## BT_1624 – Putative secreted sulfatase, Bacteroides thetaiotaomicron [Q8A7A1]

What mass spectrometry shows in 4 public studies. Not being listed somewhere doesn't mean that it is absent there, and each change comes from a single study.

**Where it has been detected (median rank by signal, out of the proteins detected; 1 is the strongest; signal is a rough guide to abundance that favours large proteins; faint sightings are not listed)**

- cultured cells (Bacteroides thetaiotaomicron with Agathobacter rectalis)	#1100 of 2000 (1 study)
- cultured cells	#1200 of 2000 (3 studies, 420 to 1300)

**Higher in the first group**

- egg-white protein vs glucose as sole carbon source — Bacteroides thetaiotaomicron VPI-5482 cultures in minimal medium — 9.1-fold (n=3)
- mucin vs glucose as sole carbon source — Bacteroides thetaiotaomicron VPI-5482 cultures in minimal medium — 10-fold (n=3)
- soy protein vs glucose as sole carbon source — Bacteroides thetaiotaomicron VPI-5482 cultures in minimal medium — 4.3-fold (n=3)
- yeast protein vs glucose as sole carbon source — Bacteroides thetaiotaomicron VPI-5482 cultures in minimal medium — 3.7-fold (n=3)
- egg-white protein vs yeast protein as sole carbon source — Bacteroides thetaiotaomicron VPI-5482 cultures in minimal medium — 2.4-fold (n=4)
- rokA deletion in ppGpp0 background vs ppGpp0 alone — whole cells of Bacteroides thetaiotaomicron VPI-5482 — 1.5-fold (n=6)

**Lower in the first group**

- BT1221 (G6PDH) deletion vs wild type — whole cells of Bacteroides thetaiotaomicron VPI-5482 — 2-fold (n=6)